== Papilin (mlt-11) in Caenorhabditis elegans ==

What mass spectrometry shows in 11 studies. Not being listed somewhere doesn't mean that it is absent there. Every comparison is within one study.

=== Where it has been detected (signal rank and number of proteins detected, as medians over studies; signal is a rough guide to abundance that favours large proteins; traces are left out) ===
- larva	no. 780 of 3300 (1 study)
- embryo	no. 660 of 1900 (1 study)
- whole animal	no. 1400 of 5200 (2 studies, 1100 to 1600)
- L4 larva	no. 980 of 1700 (1 study)
- young adult	no. 1800 of 5200 (2 studies, 820 to 2800)
- whole organism	no. 2700 of 4900 (2 studies, 1800 to 3500)

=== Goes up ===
- whole wild-type Caenorhabditis elegans worms grown on E. coli; metformin (100 mM) vs untreated, in wild-type worms: 2.8x (n=3)

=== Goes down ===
- whole L1 larvae of Caenorhabditis elegans (wild type N2); UV-B (60 mJ/cm2, 6 h) vs mock treatment: 120x (n=5)
- whole L1 larvae of Caenorhabditis elegans lin-52(n771) mutants; UV-B (60 mJ/cm2, 6 h) vs mock treatment: 37x (n=5)
- young adult Caenorhabditis elegans worms; vhl-1(ok161) mutant vs wild type: 12x (n=3)
- 1-day-old adult Caenorhabditis elegans wild-type worms; cisplatin (300 ug/ml, 6 h) vs untreated: 4.1x (n=4)
- 1-day-old adult Caenorhabditis elegans sek-1 mutant worms; cisplatin (300 ug/ml, 6 h) vs untreated, in sek-1 mutants: 2.6x (n=4)